N-Lactoyl-valine

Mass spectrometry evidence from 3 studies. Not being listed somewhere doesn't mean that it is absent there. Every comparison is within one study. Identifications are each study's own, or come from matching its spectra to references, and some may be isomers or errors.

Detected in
- silage (Medicago sativa) | 1 study
- bone marrow-derived macrophages (Mus musculus) | 1 study
- brown adipocytes (Mus musculus) | 1 study